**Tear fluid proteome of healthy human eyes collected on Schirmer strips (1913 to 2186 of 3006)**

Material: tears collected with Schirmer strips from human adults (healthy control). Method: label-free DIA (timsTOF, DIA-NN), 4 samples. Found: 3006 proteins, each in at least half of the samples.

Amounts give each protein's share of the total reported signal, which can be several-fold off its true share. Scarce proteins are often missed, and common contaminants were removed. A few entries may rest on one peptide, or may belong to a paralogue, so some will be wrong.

rank,gene,description,amount (ppm),detected_in
1913,PGP,Glycerol-3-phosphate phosphatase,20,4/4
1914,KLC1,Kinesin light chain 1,20,4/4
1915,PDCD5,Programmed cell death protein 5,20,4/4
1916,VARS1,Valine--tRNA ligase,20,4/4
1917,MAP2K1,Dual specificity mitogen-activated protein kinase kinase 1,20,4/4
1918,SRSF2,Serine/arginine-rich splicing factor 2,20,4/4
1919,PLXNB2,Plexin-B2,20,4/4
1920,AP3B1,AP-3 complex subunit beta-1,20,4/4
1921,NAXD,ATP-dependent (S)-NAD(P)H-hydrate dehydratase,20,4/4
1922,SEPTIN8,Septin-8,20,4/4
1923,PRKAB1,5'-AMP-activated protein kinase subunit beta-1,20,4/4
1924,RAP2B,Ras-related protein Rap-2b,20,4/4
1925,WDR13,WD repeat-containing protein 13,20,4/4
1926,TBCB,Tubulin-folding cofactor B,20,4/4
1927,SRM,Spermidine synthase,20,4/4
1928,MIA,Melanoma-derived growth regulatory protein,20,4/4
1929,G3BP1,Ras GTPase-activating protein-binding protein 1,20,4/4
1930,ISG20,Interferon-stimulated gene 20 kDa protein,20,4/4
1931,HLA-DRB1,"HLA class II histocompatibility antigen, DRB1 beta chain",20,3/4
1932,FBXO6,F-box only protein 6,20,4/4
1933,MATR3,Matrin-3,20,4/4
1934,VMO1,Vitelline membrane outer layer protein 1 homolog,20,4/4
1935,OLFM4,Olfactomedin-4,20,4/4
1936,NMT1,Glycylpeptide N-tetradecanoyltransferase 1,20,4/4
1937,FARSA,Phenylalanine--tRNA ligase alpha subunit,20,4/4
1938,ABRAXAS2,BRISC complex subunit Abraxas 2,19,4/4
1939,AIMP1,Aminoacyl tRNA synthase complex-interacting multifunctional protein 1,19,4/4
1940,PCYOX1,Prenylcysteine oxidase 1,19,4/4
1941,ACACA,Acetyl-CoA carboxylase 1,19,4/4
1942,MAPK13,Mitogen-activated protein kinase 13,19,4/4
1943,BAG3,BAG family molecular chaperone regulator 3,19,4/4
1944,TAOK3,Serine/threonine-protein kinase TAO3,19,4/4
1945,MB,Myoglobin,19,4/4
1946,ATXN7L3B,Ataxin-7-like protein 3B,19,4/4
1947,NEBL,Nebulette,19,4/4
1948,WDR77,Methylosome protein WDR77,19,4/4
1949,FBLN2,Fibulin-2,19,4/4
1950,IRF6,Interferon regulatory factor 6,19,4/4
1951,CERT1,Ceramide transfer protein,19,4/4
1952,RPA3,Replication protein A 14 kDa subunit,19,4/4
1953,PTGFRN,Prostaglandin F2 receptor negative regulator,19,4/4
1954,SMAP1,Stromal membrane-associated protein 1,19,4/4
1955,MVK,Mevalonate kinase,19,4/4
1956,ARFIP1,Arfaptin-1,19,4/4
1957,GLIPR2,Golgi-associated plant pathogenesis-related protein 1,19,4/4
1958,OAS2,2'-5'-oligoadenylate synthase 2,19,4/4
1959,TJP3,Tight junction protein ZO-3,19,4/4
1960,AKT1,RAC-alpha serine/threonine-protein kinase,19,4/4
1961,GSDMA,Gasdermin-A,19,4/4
1962,SEMA3G,Semaphorin-3G,19,4/4
1963,HSPH1,Heat shock protein 105 kDa,19,4/4
1964,PPP2CB,Serine/threonine-protein phosphatase 2A catalytic subunit beta isoform,19,3/4
1965,SNRPD3,Small nuclear ribonucleoprotein Sm D3,19,4/4
1966,IPO5,Importin-5,19,4/4
1967,PLOD3,Multifunctional procollagen lysine hydroxylase and glycosyltransferase LH3,19,4/4
1968,FCN3,Ficolin-3,19,3/4
1969,TPP2,Tripeptidyl-peptidase 2,19,4/4
1970,HS1BP3,HCLS1-binding protein 3,19,4/4
1971,ICAM1,Intercellular adhesion molecule 1,19,4/4
1972,CDC42EP5,Cdc42 effector protein 5,19,4/4
1973,THOP1,Thimet oligopeptidase,19,4/4
1974,HNRNPU,Heterogeneous nuclear ribonucleoprotein U,19,4/4
1975,SAE1,SUMO-activating enzyme subunit 1,19,4/4
1976,ITGB1,Integrin beta-1,19,3/4
1977,GNB1,Guanine nucleotide-binding protein G(I)/G(S)/G(T) subunit beta-1,19,3/4
1978,FBXO2,F-box only protein 2,19,4/4
1979,COL9A3,Collagen alpha-3(IX) chain,19,4/4
1980,GPRC5B,G-protein coupled receptor family C group 5 member B,19,4/4
1981,ACTG2,"Actin, gamma-enteric smooth muscle",19,4/4
1982,GGPS1,Geranylgeranyl pyrophosphate synthase,19,4/4
1983,BAG6,Large proline-rich protein BAG6,19,4/4
1984,PTK6,Protein-tyrosine kinase 6,18,4/4
1985,HDLBP,Vigilin,18,4/4
1986,NECTIN1,Nectin-1,18,3/4
1987,PPP4R1,Serine/threonine-protein phosphatase 4 regulatory subunit 1,18,4/4
1988,MME,Neprilysin,18,4/4
1989,C11orf68,UPF0696 protein C11orf68,18,4/4
1990,ABR,Active breakpoint cluster region-related protein,18,4/4
1991,ACTR10,Actin-related protein 10,18,4/4
1992,SAFB2,Scaffold attachment factor B2,18,4/4
1993,PFDN4,Prefoldin subunit 4,18,4/4
1994,CUL4A,Cullin-4A,18,4/4
1995,LSM1,U6 snRNA-associated Sm-like protein LSm1,18,4/4
1996,SNF8,Vacuolar-sorting protein SNF8,18,4/4
1997,UBE2D1,Ubiquitin-conjugating enzyme E2 D1,18,4/4
1998,ITGB2,Integrin beta-2,18,3/4
1999,MZB1,Marginal zone B- and B1-cell-specific protein,18,4/4
2000,TMEM132A,Transmembrane protein 132A,18,4/4
2001,RTCA,RNA 3'-terminal phosphate cyclase,18,4/4
2002,PABPN1,Polyadenylate-binding protein 2,18,4/4
2003,EIF2A,Eukaryotic translation initiation factor 2A,18,4/4
2004,MOB2,MOB kinase activator 2,18,4/4
2005,PPP1R13L,RelA-associated inhibitor,18,4/4
2006,EIF2AK2,"Interferon-induced, double-stranded RNA-activated protein kinase",18,4/4
2007,PUF60,Poly(U)-binding-splicing factor PUF60,18,4/4
2008,DYNC1I2,Cytoplasmic dynein 1 intermediate chain 2,18,4/4
2009,PPP5C,Serine/threonine-protein phosphatase 5,18,4/4
2010,HSPE1,"10 kDa heat shock protein, mitochondrial",18,4/4
2011,VPS33A,Vacuolar protein sorting-associated protein 33A,18,4/4
2012,TNFAIP2,Tumor necrosis factor alpha-induced protein 2,18,4/4
2013,GNS,N-acetylglucosamine-6-sulfatase,18,4/4
2014,ARHGAP17,Rho GTPase-activating protein 17,18,4/4
2015,IL1RAP,Interleukin-1 receptor accessory protein,18,4/4
2016,FKBP2,Peptidyl-prolyl cis-trans isomerase FKBP2,18,4/4
2017,PGK2,Phosphoglycerate kinase 2,18,4/4
2018,C4BPB,C4b-binding protein beta chain,18,4/4
2019,RPA1,Replication protein A 70 kDa DNA-binding subunit,18,4/4
2020,MMP8,Neutrophil collagenase,18,4/4
2021,CDK6,Cyclin-dependent kinase 6,18,4/4
2022,UBFD1,Ubiquitin domain-containing protein UBFD1,18,4/4
2023,PICALM,Phosphatidylinositol-binding clathrin assembly protein,18,4/4
2024,MAN2B2,Epididymis-specific alpha-mannosidase,18,4/4
2025,ABCF1,ATP-binding cassette sub-family F member 1,18,4/4
2026,SLC5A1,Sodium/glucose cotransporter 1,18,4/4
2027,TRIP6,Thyroid receptor-interacting protein 6,18,4/4
2028,RTN4RL1,Reticulon-4 receptor-like 1,18,4/4
2029,DCTN5,Dynactin subunit 5,18,4/4
2030,USP47,Ubiquitin carboxyl-terminal hydrolase 47,18,4/4
2031,GPNMB,Transmembrane glycoprotein NMB,18,3/4
2032,PDLIM2,PDZ and LIM domain protein 2,18,4/4
2033,CORO7,Coronin-7,18,4/4
2034,SNRPD1,Small nuclear ribonucleoprotein Sm D1,18,3/4
2035,CPE,Carboxypeptidase E,18,4/4
2036,MVD,Diphosphomevalonate decarboxylase,18,4/4
2037,HMGCS1,"Hydroxymethylglutaryl-CoA synthase, cytoplasmic",18,4/4
2038,NECAP2,Adaptin ear-binding coat-associated protein 2,18,4/4
2039,PLBD1,Phospholipase B-like 1,18,4/4
2040,DTD1,D-aminoacyl-tRNA deacylase 1,17,4/4
2041,GPX2,Glutathione peroxidase 2,17,4/4
2042,SNCG,Gamma-synuclein,17,4/4
2043,GK,Glycerol kinase,17,4/4
2044,THAP4,Peroxynitrite isomerase THAP4,17,4/4
2045,EIF4G2,Eukaryotic translation initiation factor 4 gamma 2,17,4/4
2046,HDAC6,Protein deacetylase HDAC6,17,4/4
2047,RTRAF,"RNA transcription, translation and transport factor protein",17,4/4
2048,AMDHD2,N-acetylglucosamine-6-phosphate deacetylase,17,4/4
2049,RNASE3,Eosinophil cationic protein,17,4/4
2050,PACSIN3,Protein kinase C and casein kinase substrate in neurons protein 3,17,4/4
2051,SRC,Proto-oncogene tyrosine-protein kinase Src,17,4/4
2052,U2AF2,Splicing factor U2AF 65 kDa subunit,17,3/4
2053,FNDC1,Fibronectin type III domain-containing protein 1,17,3/4
2054,GPCPD1,Glycerophosphocholine phosphodiesterase GPCPD1,17,4/4
2055,CD47,Leukocyte surface antigen CD47,17,4/4
2056,PLEKHF2,Pleckstrin homology domain-containing family F member 2,17,4/4
2057,PFKFB2,"6-phosphofructo-2-kinase/fructose-2,6-bisphosphatase 2",17,4/4
2058,ANO1,Anoctamin-1,17,4/4
2059,DAD1,Dolichyl-diphosphooligosaccharide--protein glycosyltransferase subunit DAD1,17,3/4
2060,SRSF7,Serine/arginine-rich splicing factor 7,17,4/4
2061,CDK5,Cyclin-dependent kinase 5,17,4/4
2062,SLC44A4,Choline transporter-like protein 4,17,4/4
2063,ANKFY1,Rabankyrin-5,17,4/4
2064,MGAT5,"Alpha-1,6-mannosylglycoprotein 6-beta-N-acetylglucosaminyltransferase A",17,4/4
2065,PTP4A1,Protein tyrosine phosphatase type IVA 1,17,4/4
2066,IFT25,Intraflagellar transport protein 25 homolog,17,4/4
2067,NFKB2,Nuclear factor NF-kappa-B p100 subunit,17,4/4
2068,FHIT,Bis(5'-adenosyl)-triphosphatase,17,4/4
2069,SH3BGRL2,SH3 domain-binding glutamic acid-rich-like protein 2,17,4/4
2070,PRKRA,Interferon-inducible double-stranded RNA-dependent protein kinase activator A,17,4/4
2071,SELENOF,Selenoprotein F,17,4/4
2072,UPF1,Regulator of nonsense transcripts 1,17,4/4
2073,ELAVL1,ELAV-like protein 1,17,3/4
2074,ACP2,Lysosomal acid phosphatase,17,4/4
2075,SULT1A3,Sulfotransferase 1A3,17,4/4
2076,BSG,Basigin,17,4/4
2077,RPL39,Large ribosomal subunit protein eL39,17,4/4
2078,PTN,Pleiotrophin,17,4/4
2079,PRPSAP2,Phosphoribosyl pyrophosphate synthase-associated protein 2,17,4/4
2080,GGT1,Glutathione hydrolase 1 proenzyme,17,4/4
2081,DPYSL4,Dihydropyrimidinase-related protein 4,17,4/4
2082,VPS37B,Vacuolar protein sorting-associated protein 37B,17,4/4
2083,PSMG3,Proteasome assembly chaperone 3,17,4/4
2084,MAGOHB,Protein mago nashi homolog 2,17,4/4
2085,CASP10,Caspase-10,17,4/4
2086,BAIAP2,BAR/IMD domain-containing adapter protein 2,17,4/4
2087,CACYBP,Calcyclin-binding protein,17,4/4
2088,GDF5,Growth/differentiation factor 5,17,4/4
2089,CDKN2C,Cyclin-dependent kinase 4 inhibitor C,17,4/4
2090,LARS1,"Leucine--tRNA ligase, cytoplasmic",17,4/4
2091,PFAS,Phosphoribosylformylglycinamidine synthase,17,4/4
2092,MUC20,Mucin-20,17,4/4
2093,MLEC,Malectin,17,4/4
2094,ST14,Suppressor of tumorigenicity 14 protein,17,4/4
2095,DNAJA1,DnaJ homolog subfamily A member 1,17,4/4
2096,RNASEL,2-5A-dependent ribonuclease,17,4/4
2097,A4GALT,Lactosylceramide 4-alpha-galactosyltransferase,17,4/4
2098,BLTP1,Bridge-like lipid transfer protein family member 1,16,4/4
2099,NEK9,Serine/threonine-protein kinase Nek9,16,4/4
2100,GPLD1,Phosphatidylinositol-glycan-specific phospholipase D,16,3/4
2101,EIF4A3,Eukaryotic initiation factor 4A-III,16,4/4
2102,PRSS23,Serine protease 23,16,4/4
2103,KLK13,Kallikrein-13,16,4/4
2104,KHSRP,Far upstream element-binding protein 2,16,4/4
2105,IFIT5,Interferon-induced protein with tetratricopeptide repeats 5,16,4/4
2106,LGALS8,Galectin-8,16,4/4
2107,CPN1,Carboxypeptidase N catalytic chain,16,3/4
2108,ILF3,Interleukin enhancer-binding factor 3,16,4/4
2109,PANK4,4'-phosphopantetheine phosphatase,16,4/4
2110,PZP,Pregnancy zone protein,16,4/4
2111,TBC1D13,TBC1 domain family member 13,16,4/4
2112,EIF2B4,Translation initiation factor eIF2B subunit delta,16,4/4
2113,PPP2R5D,Serine/threonine-protein phosphatase 2A 56 kDa regulatory subunit delta isoform,16,4/4
2114,AASDHPPT,L-aminoadipate-semialdehyde dehydrogenase-phosphopantetheinyl transferase,16,4/4
2115,UBE2G1,Ubiquitin-conjugating enzyme E2 G1,16,4/4
2116,MNDA,Myeloid cell nuclear differentiation antigen,16,4/4
2117,ROCK1,Rho-associated protein kinase 1,16,4/4
2118,THUMPD3,tRNA (guanine(6)-N(2))-methyltransferase THUMP3,16,4/4
2119,CFHR2,Complement factor H-related protein 2,16,3/4
2120,CYCS,Cytochrome c,16,3/4
2121,AAMP,Angio-associated migratory cell protein,16,4/4
2122,DYNC1LI2,Cytoplasmic dynein 1 light intermediate chain 2,16,4/4
2123,PI16,Peptidase inhibitor 16,16,3/4
2124,APP,Amyloid-beta precursor protein,16,4/4
2125,AP3D1,AP-3 complex subunit delta-1,16,4/4
2126,NRBP1,Nuclear receptor-binding protein,16,4/4
2127,TBC1D17,TBC1 domain family member 17,16,4/4
2128,MAPK9,Mitogen-activated protein kinase 9,16,4/4
2129,IGF2R,Cation-independent mannose-6-phosphate receptor,16,4/4
2130,NCF2,Neutrophil cytosol factor 2,16,3/4
2131,UPK1B,Uroplakin-1b,16,4/4
2132,BRK1,Protein BRICK1,16,4/4
2133,IFT27,Intraflagellar transport protein 27 homolog,16,4/4
2134,IGHV3-21,Immunoglobulin heavy variable 3-21,16,4/4
2135,KLK14,Kallikrein-14,16,4/4
2136,FBXO7,F-box only protein 7,16,4/4
2137,CADM4,Cell adhesion molecule 4,16,4/4
2138,SKIC2,Superkiller complex protein 2,16,4/4
2139,BTF3,Transcription factor BTF3,16,4/4
2140,COPS7A,COP9 signalosome complex subunit 7a,16,4/4
2141,H1-5,Histone H1.5,16,4/4
2142,RBKS,Ribokinase,16,4/4
2143,LMNB1,Lamin-B1,16,4/4
2144,RWDD4,RWD domain-containing protein 4,16,4/4
2145,THTPA,Thiamine-triphosphatase,16,4/4
2146,IGBP1,Immunoglobulin-binding protein 1,16,4/4
2147,AP1M1,AP-1 complex subunit mu-1,16,4/4
2148,IGLV5-37,Immunoglobulin lambda variable 5-37,16,4/4
2149,HSPD1,"60 kDa heat shock protein, mitochondrial",16,3/4
2150,NECTIN4,Nectin-4,16,4/4
2151,MEMO1,Protein MEMO1,15,4/4
2152,GGT6,Glutathione hydrolase 6,15,4/4
2153,F9,Coagulation factor IX,15,3/4
2154,INPP4B,Inositol polyphosphate 4-phosphatase type II,15,4/4
2155,VPS13C,Intermembrane lipid transfer protein VPS13C,15,4/4
2156,CHMP4A,Charged multivesicular body protein 4a,15,4/4
2157,CD74,HLA class II histocompatibility antigen gamma chain,15,4/4
2158,TTC38,Tetratricopeptide repeat protein 38,15,4/4
2159,RAP1GDS1,Rap1 GTPase-GDP dissociation stimulator 1,15,4/4
2160,PAPSS1,Bifunctional 3'-phosphoadenosine 5'-phosphosulfate synthase 1,15,3/4
2161,DFFA,DNA fragmentation factor subunit alpha,15,4/4
2162,MISP,Mitotic interactor and substrate of PLK1,15,4/4
2163,CUL5,Cullin-5,15,4/4
2164,GALC,Galactocerebrosidase,15,4/4
2165,RAB21,Ras-related protein Rab-21,15,4/4
2166,RASAL1,RasGAP-activating-like protein 1,15,4/4
2167,SERPINB10,Serpin B10,15,4/4
2168,PTPN23,Tyrosine-protein phosphatase non-receptor type 23,15,4/4
2169,EPS8,Epidermal growth factor receptor kinase substrate 8,15,4/4
2170,PPP1R12A,Protein phosphatase 1 regulatory subunit 12A,15,4/4
2171,SMPDL3A,Cyclic GMP-AMP phosphodiesterase SMPDL3A,15,4/4
2172,CD46,Membrane cofactor protein,15,4/4
2173,SELL,L-selectin,15,3/4
2174,CEACAM1,Cell adhesion molecule CEACAM1,15,4/4
2175,COL6A2,Collagen alpha-2(VI) chain,15,4/4
2176,SHPK,Sedoheptulokinase,15,4/4
2177,STAM2,Signal transducing adapter molecule 2,15,4/4
2178,AACS,Acetoacetyl-CoA synthetase,15,4/4
2179,RANBP6,Ran-binding protein 6,15,4/4
2180,PRDX3,"Thioredoxin-dependent peroxide reductase, mitochondrial",15,4/4
2181,PDE12,"2',5'-phosphodiesterase 12",15,4/4
2182,OAS3,2'-5'-oligoadenylate synthase 3,15,4/4
2183,CPM,Carboxypeptidase M,15,4/4
2184,UGGT1,UDP-glucose:glycoprotein glucosyltransferase 1,15,4/4
2185,CA6,Carbonic anhydrase 6,15,3/4
2186,CHST14,Carbohydrate sulfotransferase 14,15,4/4